## GDT1-like protein C17G8.08c (SPAC17G8.08c), Schizosaccharomyces pombe

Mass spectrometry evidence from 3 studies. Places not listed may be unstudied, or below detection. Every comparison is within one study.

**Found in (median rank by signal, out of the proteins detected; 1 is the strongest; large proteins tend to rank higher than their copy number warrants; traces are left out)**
* cultured cells  rank 1600 of 3000 (2 studies, 1400 to 1700)

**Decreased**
* phosphate-free medium for 12 h vs before starvation, in Schizosaccharomyces pombe whole-cell lysates: 1.6-fold
* phosphate-free medium for 24 h vs before starvation, in Schizosaccharomyces pombe whole-cell lysates: 2.8-fold